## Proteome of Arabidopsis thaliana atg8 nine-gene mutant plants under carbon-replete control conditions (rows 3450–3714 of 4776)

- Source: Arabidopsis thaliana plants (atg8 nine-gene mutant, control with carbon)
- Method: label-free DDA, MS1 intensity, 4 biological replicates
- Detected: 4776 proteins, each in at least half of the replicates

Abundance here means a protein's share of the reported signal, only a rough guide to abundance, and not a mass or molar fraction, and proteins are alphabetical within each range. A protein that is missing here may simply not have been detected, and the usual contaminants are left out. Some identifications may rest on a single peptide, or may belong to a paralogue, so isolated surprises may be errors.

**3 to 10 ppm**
- ADF6 (Actin-depolymerizing factor 6) [Q9ZSK2]
- ADT3 (Arogenate dehydratase 3, chloroplastic) [Q9ZUY3]
- AGO10 (Protein argonaute 10) [Q9XGW1]
- APX2 (L-ascorbate peroxidase 2, cytosolic) [Q1PER6]
- At1g03250 (R3H domain protein) [AT1G03250]
- At1g04340 ((thale cress) hypothetical protein) [AT1G04340]
- At1g04970 (Putative BPI/LBP family protein At1g04970) [Q9MAU5]
- At1g06760 (Histone H1.1) [P26568]
- AT1G07705.2 (Negative on TATA less2a)
- At1g07990 (Uncharacterized protein At1g07990) [AT1G07990]
- At1g12200 (Flavin-containing monooxygenase FMO GS-OX-like 2) [Q9FWW9]
- At1g14620 (Large ribosomal subunit protein mL46) [AT1G14620]
- At1g15230 (Uncharacterized protein) [AT1G15230]
- At1g15270 (Uncharacterized protein At1g15270) [AT1G15270]
- AT1G25260.1 (REDUCED POLLEN NUMBER 1, REDUCED POLLEN NUMBER)
- AT1G27540.1 (F-Box/DUF295 Brassiceae-specific 2)
- At1g30540 (GlcNAc kinase) [AT1G30540]
- At1g44770 (At1g44770) [AT1G44770]
- At1g44835 (YbaK/aminoacyl-tRNA synthetase-associated domain-containing protein) [AT1G44835]
- AT1G50520.1 (cytochrome P450, family 705, subfamily A, polypeptide 27)
- At1g51560 (CREG-like beta-barrel domain-containing protein) [AT1G51560]
- AT1G51850.2 (stress induced factor 2)
- At1g52510 ((thale cress) hypothetical protein) [AT1G52510]
- At1g53645 (Uncharacterized protein At1g53645) [AT1G53645]
- At1g62600 (Flavin-containing monooxygenase FMO GS-OX-like 4) [Q94BV5]
- At1g62850 (Class I peptide chain release factor) [AT1G62850]
- At1g74320 (Probable choline kinase 2) [Q8L518]
- At1g76050 (RNA pseudouridine synthase 2, chloroplastic) [Q3ECD0]
- At2g03640 (Nuclear transport factor 2 (NTF2) family protein with RNA binding (RRM-RBD-RNP motifs) domain) [AT2G03640]
- At2g23820 (5'-deoxynucleotidase) [AT2G23820]
- At2g26340 (Expressed protein) [AT2G26340]
- At2g28360 (SIT4 phosphatase-associated family protein) [AT2G28360]
- At2g32600 (At2g32600/T26B15.16) [AT2G32600]
- At2g33630 (3-beta hydroxysteroid dehydrogenase/isomerase domain-containing protein) [AT2G33630]
- At2g34090 (maternal effect embryo arrest 18) [AT2G34090]
- At2g35605 ((thale cress) hypothetical protein) [AT2G35605]
- At2g43590 (Endochitinase At2g43590) [O24658]
- At2g44830 (PROTEIN KINASE ASSOCIATED WITH BRX, AGC VIIIa Kinase 1-3) [AT2G44830]
- AT2G45730.1 (tRNA methyltransferase 6)
- At3g02220 (Small acidic-like protein) [AT3G02220]
- At3g03920 (Putative H/ACA ribonucleoprotein complex subunit 1-like protein 1) [Q8VZT0]
- AT3G06670.2 (PLATINUM SENSITIVE 2 LIKE, Suppressor of MEK 1)
- At3g06950 (tRNA pseudouridine synthase) [AT3G06950]
- At3g07030 (Alba DNA/RNA-binding protein) [AT3G07030]
- At3g07570 (Cytochrome b561 and DOMON domain-containing protein At3g07570) [Q0WRW8]
- At3g10405 (At3g10405) [AT3G10405]
- AT3G11070.1
- At3g17900 (TRAPP-interacting plant protein) [AT3G17900]
- At3g26380 (Alpha-galactosidase) [AT3G26380]
- AT3G52500.1
- AT3G58676.1 (unknown protein)
- At3g62580 (Late embryogenesis abundant protein (LEA) family protein) [AT3G62580]
- AT4G02120.2 (CTP synthase 3)
- At4g02480 (Uncharacterized protein At4g02480) [AT4G02480]
- At4g03020 (Transducin family protein) [AT4G03020]
- At4g15610 (CASP-like protein 1D1) [Q9FE29]
- At4g15640 (Adenylyl cyclase) [AT4G15640]
- At4g18870 (E2F/DP family winged-helix DNA-binding domain-containing protein) [AT4G18870]
- At4g22530 (S-adenosyl-L-methionine-dependent methyltransferases superfamily protein) [AT4G22530]
- At4g26370 (Antitermination NusB domain-containing protein) [AT4G26370]
- At4g26650 (HnRNP-like protein) [AT4G26650]
- At4g31460 (Large ribosomal subunit protein bL28m) [AT4G31460]
- AT4G32210.1 (succinate dehydrogenase 3-2)
- At4g36680 (Small ribosomal subunit protein mL103 (rPPR7)) [Q9M065]
- At4g38790 (ER lumen protein retaining receptor family protein) [AT4G38790]
- At4g38890 (tRNA-dihydrouridine(47) synthase [NAD(P)(+)]-like) [Q9T0J6]
- At5g01800 (Pulmonary surfactant-associated protein B) [AT5G01800]
- AT5G02710.3
- At5g04520 (3-oxoacyl-[acyl-carrier-protein] synthase-like protein) [AT5G04520]
- At5g07860 (HXXXD-type acyl-transferase family protein) [AT5G07860]
- At5g11420 (BIIDXI-like protein At5g11420) [Q9LYE7]
- At5g14430 (Probable methyltransferase PMT9) [Q8VZV7]
- At5g16150 (Plastidic glucose transporter 4) [Q56ZZ7]
- At5g16590 (Probable inactive receptor kinase At5g16590) [Q9FMD7]
- At5g18200 (ADP-glucose phosphorylase) [Q9FK51]
- At5g22620 (Probable 2-carboxy-D-arabinitol-1-phosphatase) [Q9FNJ9]
- At5g26130 (Pathogenesis-related protein 1) [AT5G26130]
- At5g26880 (AGAMOUS-like 26) [AT5G26880]
- AT5G35430.1
- At5g38660 (ACCLIMATION OF PHOTOSYNTHESIS TO ENVIRONMENT) [AT5G38660]
- At5g42100 (Glucan endo-1,3-beta-glucosidase 10) [Q9FHX5]
- At5g42720 (Beta-1,3-glucanase-like protein) [AT5G42720]
- AT5G43870.1
- AT5G47860.1
- At5g51140 (RNA pseudouridine synthase 7) [Q9LU60]
- At5g53070 (Large ribosomal subunit protein bL9c) [AT5G53070]
- At5g53330 ((thale cress) hypothetical protein) [AT5G53330]
- AT5G54760.3
- At5g58100 (Transmembrane protein) [AT5G58100]
- At5g58730 (Inositol 3-kinase) [Q93Z01]
- AT5G64420.1
- At5g64650 (50S ribosomal protein L17) [AT5G64650]
- At5g64830 (Programmed cell death protein 2 C-terminal domain-containing protein) [AT5G64830]
- At5g65490 (Protein ecdysoneless homolog) [Q9LSM5]
- BGLU21 (Beta-glucosidase 21) [Q9C525]
- CKL6 (Casein kinase 1-like protein 6) [Q8LPJ1]
- COG5 (Conserved oligomeric Golgi complex subunit 5) [Q9C9V9]
- COG6 (Conserved oligomeric Golgi complex subunit 6) [Q6NMI3]
- CpNIFS3 (Probable L-cysteine desulfhydrase, chloroplastic) [Q3E6S9]
- CPP1 (Protein CHAPERONE-LIKE PROTEIN OF POR1, chloroplastic) [Q9FN50]
- CRR7 (Protein CHLORORESPIRATORY REDUCTION 7, chloroplastic) [Q9FL87]
- CSI1 (Protein CELLULOSE SYNTHASE INTERACTIVE 1) [F4IIM1]
- CuAOgamma1 (Amine oxidase [copper-containing] gamma 1) [Q8H1H9]
- CUL4 (Cullin-4) [Q8LGH4]
- CXE13 (Probable carboxylesterase 13) [Q9SMM9]
- CXXS1 (Thioredoxin-like protein CXXS1) [Q8LDI5]
- CYP84A1 (Cytochrome P450 84A1) [Q42600]
- DGK2 (Diacylglycerol kinase 2) [Q9FFN7]
- DHFS (Dihydrofolate synthetase) [F4JYE9]
- DRG3 (Developmentally-regulated G-protein 3) [Q9SVA6]
- DRP3B (Dynamin-related protein 3B) [Q8LFT2]
- DUF2 (DUF724 domain-containing protein 2) [F4I8W1]
- ECH (Golgi apparatus membrane protein-like protein ECHIDNA) [Q8LEK2]
- ENGASE1 (Cytosolic endo-beta-N-acetylglucosaminidase 1) [F4JZC2]
- ERABP1 (Auxin-binding protein 1) [P33487]
- FAD6 (Omega-6 fatty acid desaturase, chloroplastic) [P46312]
- FAX2 (Protein FATTY ACID EXPORT 2, chloroplastic) [Q94A32]
- FH (Frataxin, mitochondrial) [Q9ZR07]
- FKBP16-1 (Peptidyl-prolyl cis-trans isomerase FKBP16-1, chloroplastic) [Q944B0]
- FLR1 (Leucine-rich repeat protein FLOR 1) [Q9LH52]
- FTSH4 (ATP-dependent zinc metalloprotease FTSH 4, mitochondrial) [O80983]
- GAT1_2.1 (Putative glutamine amidotransferase GAT1_2.1) [Q8H0Z4]
- GRF11 (14-3-3-like protein GF14 omicron) [Q9S9Z8]
- GRIP (Protein GRIP) [Q8S2T0]
- GSTU22 (Glutathione S-transferase U22) [Q8GYM1]
- HCS1 (Biotin--protein ligase 1, chloroplastic) [Q9SL92]
- HIPL2 (HIPL2 protein) [Q94F08]
- HMT3 (Homocysteine S-methyltransferase 3) [Q8LAX0]
- HRD1A (ERAD-associated E3 ubiquitin-protein ligase HRD1A) [Q9LW77]
- HSFA1A (Heat stress transcription factor A-1a) [P41151]
- HXK2 (Hexokinase-2) [P93834]
- ILL2 (IAA-amino acid hydrolase ILR1-like 2) [P54970]
- IPK (Isopentenyl phosphate kinase) [Q8H1F7]
- JAL32 (Jacalin-related lectin 32) [O04312]
- KINB2 (SNF1-related protein kinase regulatory subunit beta-2) [Q9SCY5]
- KLCR1 (Protein KINESIN LIGHT CHAIN-RELATED 1) [O81629]
- LARP1C (La-related protein 1C) [Q94K80]
- LBD41 (LOB domain-containing protein 41) [Q9M886]
- LIGB (Extradiol ring-cleavage dioxygenase) [Q949R4]
- LIL3.1 (Light-harvesting complex-like protein 3 isotype 1, chloroplastic) [Q9SYX1]
- LPAT2 (1-acyl-sn-glycerol-3-phosphate acyltransferase 2) [Q8LG50]
- LQY1 (Protein disulfide-isomerase LQY1, chloroplastic) [Q8GSJ6]
- LTPG5 (Non-specific lipid transfer protein GPI-anchored 5) [Q9LJ86]
- MBF1A (Multiprotein-bridging factor 1a) [Q9SJI8]
- MIC10 (MICOS complex subunit MIC10) [Q8LAJ9]
- MitHPPK/DHPS (Folate synthesis bifunctional protein, mitochondrial) [Q9SZV3]
- MOB1B (MOB kinase activator-like 1B) [Q8GYX0]
- MTERF6 (Transcription termination factor MTERF6, chloroplastic/mitochondrial) [Q9SZL6]
- NAA10 (N-terminal acetyltransferase A complex catalytic subunit NAA10) [Q9FKI4]
- NAGLU (Alpha-N-acetylglucosaminidase) [Q9FNA3]
- NCBP (Eukaryotic translation initiation factor NCBP) [Q9FK59]
- NFD2 (Protein NUCLEAR FUSION DEFECTIVE 2) [Q9FYL8]
- NOB1 (RNA-binding NOB1-like protein) [Q9FLL1]
- NRPB10 (DNA-directed RNA polymerases II, IV and V subunit 10) [Q8LFJ6]
- NUDT15 (Nudix hydrolase 15, mitochondrial) [Q8GYB1]
- OEP61 (Outer envelope protein 61) [B7ZWR6]
- ORC2 (Origin of replication complex subunit 2) [Q38899]
- PAE3 (Pectin acetylesterase 3) [O80731]
- PAE7 (Pectin acetylesterase 7) [Q940J8]
- PCMP-E81 (Pentatricopeptide repeat-containing protein At3g04750, mitochondrial) [Q9SR01]
- PDAT1 (Phospholipid:diacylglycerol acyltransferase 1) [Q9FNA9]
- PEP7 (Elicitor peptide 7) [P0C1T5]
- PGR5 (Protein PROTON GRADIENT REGULATION 5, chloroplastic) [Q9SL05]
- PIP2-3 (Aquaporin PIP2-3) [P30302]
- PIP5K9 (Phosphatidylinositol 4-phosphate 5-kinase 9) [Q8L850]
- PLC7 (Phosphoinositide phospholipase C 7) [Q9LY51]
- PMI2 (Mannose-6-phosphate isomerase 2) [Q9FZH5]
- PP7 (Serine/threonine-protein phosphatase 7) [Q9FN02]
- PPOX2 (Pyridoxine/pyridoxamine 5'-phosphate oxidase 2) [Q9ZPY1]
- PRDA1 (Protein PEP-RELATED DEVELOPMENT ARRESTED 1, chloroplastic) [Q1H5E9]
- PSBR (Photosystem II 10 kDa polypeptide, chloroplastic) [P27202]
- PTAC12 (Protein PLASTID TRANSCRIPTIONALLY ACTIVE 12, chloroplastic) [F4IHY7]
- PVA22 (Vesicle-associated protein 2-2) [B9DHD7]
- PXG4 (Probable peroxygenase 4) [Q9CAB7]
- QUA3 (Probable pectin methyltransferase QUA3) [Q93W95]
- RABA4A (Ras-related protein RABA4a) [Q9FJN8]
- RABD1 (Ras-related protein RABD1) [Q9ZRE2]
- RLP19 (Receptor-like protein 19) [Q9ZUK3]
- RNR2A (Ribonucleoside-diphosphate reductase small chain A) [P50651]
- RPI1 (Probable ribose-5-phosphate isomerase 1) [Q9C998]
- rpoB (DNA-directed RNA polymerase subunit beta) [P50546]
- RZ1A (Glycine-rich RNA-binding protein RZ1A) [Q9LIN3]
- SCE1 (SUMO-conjugating enzyme SCE1) [Q42551]
- SCPL34 (Serine carboxypeptidase-like 34) [Q0WPR4]
- SDF2 (Stromal cell-derived factor 2-like protein) [Q93ZE8]
- SPS2 (Probable sucrose-phosphate synthase 2) [Q9FY54]
- SRG1 (Protein SRG1) [Q39224]
- SRP14 (Signal recognition particle 14 kDa protein) [O04421]
- SS3 (Starch synthase 3, chloroplastic/amyloplastic) [F4IAG2]
- TFCC (Tubulin-folding cofactor C) [Q9SMR2]
- TFCD (Tubulin-folding cofactor D) [Q8L5R3]
- TIM8 (Mitochondrial import inner membrane translocase subunit TIM8) [Q9XGY4]
- TL29 (Thylakoid lumenal 29 kDa protein, chloroplastic) [P82281]
- TMN8 (Transmembrane 9 superfamily member 8) [F4KIB2]
- TOL6 (TOM1-like protein 6) [O80910]
- TOM2AH2 (Tetraspanin-18) [Q93XY5]
- TRS120 (Trafficking protein particle complex II-specific subunit 120 homolog) [Q9FY61]
- TRX1 (Thioredoxin H1) [P29448]
- TYW1 (S-adenosyl-L-methionine-dependent tRNA 4-demethylwyosine synthase) [Q8RXN5]
- UXS6 (UDP-glucuronic acid decarboxylase 6) [Q9ZV36]
- VAMP713 (Vesicle-associated membrane protein 713) [Q9LFP1]
- VAR3 (Zinc finger protein VAR3, chloroplastic) [Q8S9K3]
- VPS24-1 (Vacuolar protein sorting-associated protein 24 homolog 1) [Q9FFB3]
- WCRKC2 (Thioredoxin-like 3-2, chloroplastic) [Q8VZT6]
- XK1 (D-ribulose kinase) [Q8L794]
- XTH32 (Probable xyloglucan endotransglucosylase/hydrolase protein 32) [Q9SJL9]
- XTH9 (Xyloglucan endotransglucosylase/hydrolase protein 9) [Q8LDW9]

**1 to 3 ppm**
- 4CL2 (4-coumarate--CoA ligase 2) [Q9S725]
- ACD11 (Accelerated cell death 11) [O64587]
- ACT12 (Actin-12) [P53497]
- APF2 (Aspartyl protease family protein 2) [Q9LNJ3]
- At1g06060 (LisH and RanBPM domains containing protein) [AT1G06060]
- At1g10310 (NADPH-dependent pterin aldehyde reductase) [Q9SY73]
- At1g12930 (Exportin-1/Importin-beta-like domain-containing protein) [AT1G12930]
- At1g18720 (At1g18720/F6A14_17) [AT1G18720]
- At1g27190 (Probable inactive receptor kinase At1g27190) [O04567]
- At1g28670 (GDSL esterase/lipase At1g28670) [Q38894]
- At1g35780 (N-lysine methyltransferase) [AT1G35780]
- At1g65220 (W2 domain-containing protein) [AT1G65220]
- AT2G17930.1
- At2g20280 (Zinc finger CCCH domain-containing protein 21) [Q9SK74]
- At2g34970 (Translation initiation factor eIF2B subunit epsilon) [AT2G34970]
- At2g40860/At2g40870 (Protein kinase and PP2C-like domain-containing protein) [Q940A2]
- At3g07640 ((thale cress) hypothetical protein) [AT3G07640]
- At3g10020 (HYPOXIA RESPONSE UNKNOWN PROTEIN 26) [AT3G10020]
- AT3G13740.3
- At3g50270 (HXXXD-type acyl-transferase family protein) [AT3G50270]
- At3g59840 (Allyl alcohol dehydrogenase-like protein) [AT3G59840]
- AT4G10060.2 (GlcCer-degrading enzyme (glucosylceramidase) 3)
- At4g11175 (Translation initiation factor IF-1, chloroplastic) [O82499]
- AT4G12320.1 (cytochrome P450, family 706, subfamily A, polypeptide 6)
- At4g12600 (Ribosomal protein L7Ae/L30e/S12e/Gadd45 family protein) [AT4G12600]
- At4g30140 (GDSL esterase/lipase At4g30140) [Q9SZW7]
- At5g09450 (Pentatricopeptide repeat-containing protein At5g09450, mitochondrial) [Q94B59]
- At5g18230 (Uncharacterized protein At5g18230) [AT5G18230]
- At5g44600 (S-adenosyl-L-methionine-dependent methyltransferases superfamily protein) [AT5G44600]
- At5g66810 (CTLH domain-containing protein) [AT5G66810]
- ATL35 (Putative RING-H2 finger protein ATL35) [Q9M0R6]
- CDC25 (Dual specificity phosphatase Cdc25) [Q8GY31]
- CEN (Protein CENTRORADIALIS-like) [Q9ZNV5]
- CHL (Chloroplastic lipocalin) [Q9STS7]
- CLB (Calcium-dependent lipid-binding protein) [Q9LEX1]
- CLPF (Clp protease adapter protein ClpF, chloroplastic) [Q67Y99]
- CM1 (Chorismate mutase 1, chloroplastic) [P42738]
- CPK21 (Calcium-dependent protein kinase 21) [Q9ZSA2]
- DAPB2 (4-hydroxy-tetrahydrodipicolinate reductase 2, chloroplastic) [Q8LB01]
- EDS1 (Protein EDS1) [Q9SU72]
- ENODL8 (Early nodulin-like protein 8) [Q6NLD7]
- FDH (3-ketoacyl-CoA synthase 10) [Q570B4]
- GCP2 (Gamma-tubulin complex component 2) [Q9C5H9]
- GSTF12 (Glutathione S-transferase F12) [Q9FE46]
- HEI10 (E3 ubiquitin-protein ligase CCNB1IP1 homolog) [F4HRI2]
- PDIL5-4 (Protein disulfide-isomerase 5-4) [Q9T042]
- PHT1-1 (Inorganic phosphate transporter 1-1) [Q8VYM2]
- PRMT3 (Probable protein arginine N-methyltransferase 3) [Q0WVD6]
- PVA11 (Vesicle-associated protein 1-1) [Q8VZ95]
- RFC4 (Replication factor C subunit 4) [Q93ZX1]
- RNR1 (Ribonuclease II, chloroplastic/mitochondrial) [Q6NQJ6]
- RPA2B (Replication protein A 32 kDa subunit B) [Q8LFJ8]
- RPS10C (Small ribosomal subunit protein eS10x) [Q9LTF2]
- SBT2.1 (Subtilisin-like protease SBT2.1) [Q9SA75]
- SCL5 (Scarecrow-like protein 5) [Q8H125]
- STR9 (Rhodanese-like domain-containing protein 9, chloroplastic) [O48529]
- TMN11 (Transmembrane 9 superfamily member 11) [Q9FYQ8]
- UREG (Urease accessory protein G) [O64700]